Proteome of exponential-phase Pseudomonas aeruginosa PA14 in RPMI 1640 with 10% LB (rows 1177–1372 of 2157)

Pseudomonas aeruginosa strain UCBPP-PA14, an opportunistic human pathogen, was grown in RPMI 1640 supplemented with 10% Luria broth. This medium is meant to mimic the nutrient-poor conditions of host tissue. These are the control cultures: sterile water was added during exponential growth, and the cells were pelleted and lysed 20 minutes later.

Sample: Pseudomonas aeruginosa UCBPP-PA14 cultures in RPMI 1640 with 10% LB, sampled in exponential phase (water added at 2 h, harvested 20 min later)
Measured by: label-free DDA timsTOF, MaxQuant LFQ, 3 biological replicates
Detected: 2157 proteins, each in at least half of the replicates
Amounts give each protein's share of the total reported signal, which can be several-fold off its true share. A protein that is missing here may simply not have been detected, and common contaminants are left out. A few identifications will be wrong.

| Rank | Gene | Description | Amount (ppm) | Found in |
| --- | --- | --- | --- | --- |
| 1177 | ftsY | Signal recognition particle receptor FtsY | 65 | 3/3 |
| 1178 | PA14_00210 | Putative lysin domain | 64 | 3/3 |
| 1179 | ccoP | Cbb3-type cytochrome c oxidase subunit | 64 | 3/3 |
| 1180 | PA14_31470 | Putative acyl-CoA synthetases (AMP-forming) | 64 | 3/3 |
| 1181 | PA14_54630 | Probable acyl-CoA dehydrogenase | 64 | 3/3 |
| 1182 | PA14_22420 | DUF2790 domain-containing protein | 64 | 3/3 |
| 1183 | pdxJ | Pyridoxine 5'-phosphate synthase | 63 | 3/3 |
| 1184 | ribA | GTP cyclohydrolase-2 | 63 | 3/3 |
| 1185 | dppF | Di/tripeptide transport ATP-binding protein DppF | 63 | 3/3 |
| 1186 | obg | GTPase Obg | 63 | 3/3 |
| 1187 | dnaA | Chromosomal replication initiator protein DnaA | 63 | 3/3 |
| 1188 | yjfH | 23S rRNA (guanosine-2-O-)-methyltransferase RlmB | 62 | 3/3 |
| 1189 | kdgA | 2-dehydro-3-deoxy-phosphogluconate aldolase | 62 | 3/3 |
| 1190 | csy1 | CRISPR-associated protein Csy1 | 62 | 3/3 |
| 1191 | hldD | ADP-L-glycero-D-manno-heptose-6-epimerase | 62 | 3/3 |
| 1192 | coaC | Coenzyme A biosynthesis bifunctional protein CoaBC | 62 | 3/3 |
| 1193 | truA | tRNA pseudouridine synthase A | 62 | 3/3 |
| 1194 | PA14_62410 | PhzF family phenazine biosynthesis protein | 62 | 3/3 |
| 1195 | PA14_14810 | Fe-S assembly protein IscX | 62 | 3/3 |
| 1196 | mrp | Iron-sulfur cluster carrier protein | 62 | 3/3 |
| 1197 | pilT | Twitching motility protein PilT | 62 | 3/3 |
| 1198 | PA14_40710 | DUF1883 domain-containing protein | 61 | 2/3 |
| 1199 | rlmN | Dual-specificity RNA methyltransferase RlmN | 61 | 3/3 |
| 1200 | PA14_67410 | HutD family protein | 61 | 3/3 |
| 1201 | panC | Pantothenate synthetase | 61 | 3/3 |
| 1202 | dnaQ | DNA polymerase III subunit epsilon | 61 | 3/3 |
| 1203 | PA14_50930 | Uncharacterized protein | 61 | 3/3 |
| 1204 | PA14_00690 | Putative metallo-beta-lactamase | 61 | 3/3 |
| 1205 | pcaB | 3-carboxy-cis,cis-muconate cycloisomerase | 61 | 3/3 |
| 1206 | mttC | Secretion protein MttC | 61 | 3/3 |
| 1207 | folE1 | GTP cyclohydrolase 1 | 61 | 3/3 |
| 1208 | PA14_33610 | Probable non-ribosomal peptide synthetase | 61 | 3/3 |
| 1209 | thiI | tRNA sulfurtransferase | 60 | 3/3 |
| 1210 | PA14_15100 | Putative peptidase | 60 | 3/3 |
| 1211 | PA14_09660 | Putative AMP-binding enzyme | 60 | 3/3 |
| 1212 | rsmC | Ribosomal RNA small subunit methyltransferase C | 59 | 3/3 |
| 1213 | PA14_50640 | Uncharacterized protein | 59 | 3/3 |
| 1214 | PA14_02130 | Uncharacterized protein PA14_02130 | 58 | 3/3 |
| 1215 | PA14_53590 | Uncharacterized protein | 58 | 3/3 |
| 1216 | PA14_29150 | CENP-V/GFA domain-containing protein | 58 | 3/3 |
| 1217 | PA14_12370 | Sel1 repeat family protein | 58 | 3/3 |
| 1218 | thiC | Phosphomethylpyrimidine synthase | 58 | 3/3 |
| 1219 | gltL | Putative ATP-binding component of ABC transporter | 58 | 2/3 |
| 1220 | PA14_07355 | CMD domain-containing protein | 58 | 3/3 |
| 1221 | PA14_65590 | ABC-type transport auxiliary lipoprotein component domain-containing protein | 57 | 3/3 |
| 1222 | bkdB | Dihydrolipoamide acetyltransferase component of pyruvate dehydrogenase complex | 57 | 3/3 |
| 1223 | PA14_44980 | Putative transcriptional regulator, TetR family | 57 | 3/3 |
| 1224 | nudC | NAD-capped RNA hydrolase NudC | 57 | 3/3 |
| 1225 | icp | Inhibitor of cysteine peptidase | 57 | 3/3 |
| 1226 | PA14_68670 | Putative carboxypeptidase | 56 | 3/3 |
| 1227 | PA14_51910 | Lipoprotein | 56 | 3/3 |
| 1228 | PA14_41080 | Putative hydroxyacylglutathione hydrolase | 56 | 3/3 |
| 1229 | PA14_27560 | Putative ATPase | 56 | 3/3 |
| 1230 | PA14_64930 | Putative ADP-ribose pyrophosphatase | 56 | 3/3 |
| 1231 | ihfB | Integration host factor subunit beta | 56 | 3/3 |
| 1232 | PA14_65795 | Probable acetolactate synthase large subunit | 56 | 3/3 |
| 1233 | PA14_36200 | Putative binding protein component of ABC transporter | 56 | 3/3 |
| 1234 | PA14_32770 | Secreted protein | 56 | 3/3 |
| 1235 | PA14_42860 | Bacteriohemerythrin | 56 | 3/3 |
| 1236 | PA14_46780 | Glyoxalase/fosfomycin resistance/dioxygenase domain-containing protein | 56 | 3/3 |
| 1237 | queC | 7-cyano-7-deazaguanine synthase | 55 | 3/3 |
| 1238 | rsmH | Ribosomal RNA small subunit methyltransferase H | 55 | 3/3 |
| 1239 | psd | Phosphatidylserine decarboxylase proenzyme | 55 | 2/3 |
| 1240 | PA14_47240 | Putative transcriptional regulator | 55 | 3/3 |
| 1241 | PA14_36530 | DUF2383 domain-containing protein | 55 | 3/3 |
| 1242 | secF | Protein-export membrane protein SecF | 55 | 3/3 |
| 1243 | PA14_41680 | Putative phosphoenolpyruvate synthase regulatory protein | 55 | 2/3 |
| 1244 | ddlB | D-alanine--D-alanine ligase | 55 | 3/3 |
| 1245 | PA14_53260 | Tryptophan synthase beta chain-like PALP domain-containing protein | 55 | 3/3 |
| 1246 | xthA | Exodeoxyribonuclease III | 54 | 3/3 |
| 1247 | PA14_19950 | YebG family protein | 54 | 3/3 |
| 1248 | PA14_51205 | Probable transcriptional regulator | 54 | 3/3 |
| 1249 | mtnB | Methylthioribulose-1-phosphate dehydratase | 54 | 3/3 |
| 1250 | gcvP1 | Glycine dehydrogenase (decarboxylating) | 54 | 3/3 |
| 1251 | srmB | Putative ATP-dependent RNA helicase | 54 | 3/3 |
| 1252 | PA14_54480 | Folate-binding protein | 54 | 3/3 |
| 1253 | hutH | Histidine ammonia-lyase | 53 | 3/3 |
| 1254 | ppc | Phosphoenolpyruvate carboxylase | 53 | 3/3 |
| 1255 | cysD | Sulfate adenylyltransferase subunit 2 | 53 | 3/3 |
| 1256 | merR | Mercuric resistance operon regulatory protein | 53 | 3/3 |
| 1257 | PA14_19430 | Putative acyl-CoA thiolase | 53 | 3/3 |
| 1258 | yaaJ | Putative Na+/alanine symporter | 53 | 3/3 |
| 1259 | holC | DNA polymerase holoenzyme chi subunit | 53 | 2/3 |
| 1260 | erfK | Putative ErfK/YbiS/YcfS/YnhG family protein | 53 | 3/3 |
| 1261 | PA14_13110 | Probable medium-chain acyl-CoA ligase | 52 | 3/3 |
| 1262 | PA14_57690 | Z-ring associated protein G | 52 | 3/3 |
| 1263 | trmB | tRNA (guanine-N(7)-)-methyltransferase | 52 | 3/3 |
| 1264 | PA14_53040 | MliC domain-containing protein | 52 | 3/3 |
| 1265 | PA14_02450 | Putative NAD(P) transhydrogenase, subunit alpha part 1 | 52 | 3/3 |
| 1266 | waaX | Putative lipopolysaccharide core biosynthesis protein | 52 | 3/3 |
| 1267 | argR | Transcriptional regulator ArgR | 52 | 3/3 |
| 1268 | nadA | Quinolinate synthase | 52 | 3/3 |
| 1269 | PA14_13420 | Inhibitor of vertebrate lysozyme | 52 | 3/3 |
| 1270 | PA14_32905 | Enterochelin esterase N-terminal domain-containing protein | 52 | 3/3 |
| 1271 | PA14_22330 | Putative glycine betaine-binding protein | 52 | 3/3 |
| 1272 | slyA | Putative transcriptional regulator, MarR family | 52 | 3/3 |
| 1273 | dacC | Serine-type D-Ala-D-Ala carboxypeptidase | 51 | 3/3 |
| 1274 | PA14_05280 | Putative pre-16S rRNA nuclease | 51 | 3/3 |
| 1275 | PA14_32420 | Putative Zn-dependent oxidoreductase | 51 | 3/3 |
| 1276 | PA14_50950 | Zinc chelation protein SecC | 51 | 2/3 |
| 1277 | gnyH | Putative enoyl-CoA hydratase | 51 | 3/3 |
| 1278 | gpsA | Glycerol-3-phosphate dehydrogenase [NAD(P)+] | 51 | 3/3 |
| 1279 | pvdQ | Penicillin acylase-related protein | 51 | 3/3 |
| 1280 | PA14_50650 | N-acetyltransferase domain-containing protein | 50 | 3/3 |
| 1281 | fecA | Putative TonB-dependent receptor | 50 | 3/3 |
| 1282 | pra | Putative activator of alkane oxidation | 50 | 2/3 |
| 1283 | rlmE | Ribosomal RNA large subunit methyltransferase E | 50 | 3/3 |
| 1284 | PA14_62660 | DUF2845 domain-containing protein | 50 | 3/3 |
| 1285 | dbpA | RNA helicase DbpA | 50 | 3/3 |
| 1286 | PA14_05480 | Putative monoamine oxidase | 50 | 3/3 |
| 1287 | secD | Protein translocase subunit SecD | 50 | 3/3 |
| 1288 | PA14_51200 | ChsH2 C-terminal OB-fold domain-containing protein | 50 | 3/3 |
| 1289 | PA14_14860 | HTH cro/C1-type domain-containing protein | 49 | 3/3 |
| 1290 | queF | NADPH-dependent 7-cyano-7-deazaguanine reductase | 49 | 3/3 |
| 1291 | der | GTPase Der | 49 | 3/3 |
| 1292 | narL | Putative nitrate/nitrite response regulator NarL | 49 | 3/3 |
| 1293 | lolD | Lipoprotein-releasing system ATP-binding protein LolD | 49 | 2/3 |
| 1294 | hemX | Putative uroporphyrin-III C-methyltransferase | 49 | 3/3 |
| 1295 | PA14_30770 | Putative transcriptional regulator, AsnC family | 49 | 3/3 |
| 1296 | PA14_43130 | Putative aminotransferase | 49 | 2/3 |
| 1297 | pyrE | Orotate phosphoribosyltransferase | 49 | 3/3 |
| 1298 | PA14_64500 | Putative transcriptional regulator | 49 | 3/3 |
| 1299 | PA14_44840 | 2-oxo-4-hydroxy-4-carboxy-5-ureidoimidazoline decarboxylase | 48 | 3/3 |
| 1300 | PA14_12540 | Pseudouridine synthase | 48 | 3/3 |
| 1301 | rpoS | RNA polymerase sigma factor RpoS | 48 | 3/3 |
| 1302 | selA | L-seryl-tRNA(Sec) selenium transferase | 48 | 3/3 |
| 1303 | oprC | Outer membrane copper receptor OprC | 48 | 3/3 |
| 1304 | PA14_00070 | D,D-heptose 1,7-bisphosphate phosphatase | 48 | 3/3 |
| 1305 | yidC | Membrane protein insertase YidC | 48 | 3/3 |
| 1306 | PA14_49900 | Probable outer membrane protein | 48 | 3/3 |
| 1307 | slt | Putative soluble lytic transglycosylase | 47 | 3/3 |
| 1308 | PA14_58250 | Putative membrane protein | 47 | 3/3 |
| 1309 | hscA | Chaperone protein HscA homolog | 47 | 3/3 |
| 1310 | pqsE | Quinolone signal response protein | 47 | 3/3 |
| 1311 | gapB | Putative glyceraldehyde-3-phosphate dehydrogenase | 47 | 3/3 |
| 1312 | phhA | Phe-4-monooxygenase | 47 | 3/3 |
| 1313 | cobO | Corrinoid adenosyltransferase | 47 | 3/3 |
| 1314 | murD | UDP-N-acetylmuramoylalanine--D-glutamate ligase | 46 | 3/3 |
| 1315 | dgt | Probable deoxyguanosinetriphosphate triphosphohydrolase | 46 | 3/3 |
| 1316 | fkbP-1 | Peptidyl-prolyl cis-trans isomerase | 46 | 3/3 |
| 1317 | gpFI | Putative prophage major tail sheath protein | 46 | 3/3 |
| 1318 | bglX | Periplasmic beta-glucosidase | 46 | 3/3 |
| 1319 | PA14_46300 | Putative O-methyltransferase | 46 | 3/3 |
| 1320 | phaI | Putative poly(Hydroxyalcanoate) granule associated protein | 46 | 3/3 |
| 1321 | PA14_45210 | Putative D-aminopeptidase | 46 | 3/3 |
| 1322 | ywnB | NAD(P)-bd_dom domain-containing protein | 45 | 3/3 |
| 1323 | nqrA | Na(+)-translocating NADH-quinone reductase subunit A | 45 | 3/3 |
| 1324 | PA14_01010 | Type VI secretion system contractile sheath small subunit | 45 | 3/3 |
| 1325 | moaB1 | Molybdenum cofactor biosynthesis protein B | 45 | 3/3 |
| 1326 | PA14_53400 | Probable oxidoreductase | 45 | 3/3 |
| 1327 | hcpA | Secreted protein Hcp | 45 | 3/3 |
| 1328 | dnaG | DNA primase | 45 | 3/3 |
| 1329 | PA14_16260 | Putative oxidoreductase, FAD/FMN-binding | 45 | 3/3 |
| 1330 | PA14_72840 | Putative short chain dehydrogenase | 44 | 3/3 |
| 1331 | mnmA | tRNA-specific 2-thiouridylase MnmA | 44 | 3/3 |
| 1332 | dnaX | DNA polymerase III subunit gamma/tau | 44 | 3/3 |
| 1333 | PA14_65010 | Cytokinin riboside 5-monophosphate phosphoribohydrolase | 44 | 3/3 |
| 1334 | hexR | Putative transcriptional regulator, RpiR family | 44 | 3/3 |
| 1335 | folC | Dihydrofolate synthase/folylpolyglutamate synthase | 44 | 3/3 |
| 1336 | trpC | Indole-3-glycerol phosphate synthase | 44 | 3/3 |
| 1337 | PA14_28560 | TNase-like domain-containing protein | 44 | 3/3 |
| 1338 | folA | Dihydrofolate reductase | 43 | 3/3 |
| 1339 | yfdZ | Putative aminotransferase | 43 | 3/3 |
| 1340 | PA14_02220 | Putative chemotaxis transducer | 43 | 3/3 |
| 1341 | PA14_03860 | Putative glutamine synthetase | 43 | 3/3 |
| 1342 | PA14_46890 | Putative short-chain dehydrogenase | 43 | 3/3 |
| 1343 | PA14_57110 | Putative mechanosensitive ion channel family protein | 43 | 3/3 |
| 1344 | PA14_18860 | Methyltranfer_dom domain-containing protein | 43 | 3/3 |
| 1345 | PA14_18020 | Putative phenazine biosynthesis protein, PhzF family | 43 | 3/3 |
| 1346 | parC | DNA topoisomerase 4 subunit A | 43 | 3/3 |
| 1347 | PA14_57930 | Lipopolysaccharide export system ATP-binding protein LptB | 42 | 3/3 |
| 1348 | PA14_66160 | Putative glycosyl transferase | 42 | 3/3 |
| 1349 | arcC | Carbamate kinase | 42 | 3/3 |
| 1350 | PA14_43300 | Putative esterase | 42 | 3/3 |
| 1351 | glmR | GlmR transcriptional regulator | 42 | 3/3 |
| 1352 | PA14_66090 | Putative toluene tolerance protein | 42 | 3/3 |
| 1353 | PA14_20750 | Putative chemotaxis signal transduction protein | 42 | 3/3 |
| 1354 | PA14_11260 | Putative NAD-dependent epimerase | 42 | 3/3 |
| 1355 | nagZ | Beta-hexosaminidase | 42 | 3/3 |
| 1356 | PA14_67840 | Putative ABC-type amino acid transporter | 41 | 3/3 |
| 1357 | pilQ | Type 4 fimbrial biogenesis outer membrane protein PilQ | 41 | 3/3 |
| 1358 | mltD | Membrane-bound lytic murein transglycosylase D | 41 | 3/3 |
| 1359 | tmk | Thymidylate kinase | 41 | 3/3 |
| 1360 | PA14_58380 | Putative transcriptional regulator | 41 | 3/3 |
| 1361 | sfsA | Sugar fermentation stimulation protein homolog | 41 | 3/3 |
| 1362 | PA14_47440 | Putative 2-hydroxyacid dehydrogenase | 41 | 3/3 |
| 1363 | sppA | Putative peptidase | 41 | 3/3 |
| 1364 | ftsK | DNA translocase FtsK | 41 | 3/3 |
| 1365 | PA14_23810 | Putative aspartate-semialdehyde dehydrogenase | 41 | 3/3 |
| 1366 | PA14_09950 | Putative oxidoreductase | 41 | 3/3 |
| 1367 | ureA | Urease subunit gamma | 41 | 3/3 |
| 1368 | PA14_46720 | PhnB-like domain-containing protein | 41 | 3/3 |
| 1369 | nadD | Probable nicotinate-nucleotide adenylyltransferase | 40 | 3/3 |
| 1370 | PA14_70100 | Putative Glycine/D-amino acid oxidase | 40 | 3/3 |
| 1371 | hutI | Imidazolonepropionase | 40 | 3/3 |
| 1372 | amiB | N-acetylmuramoyl-L-alanine amidase | 40 | 3/3 |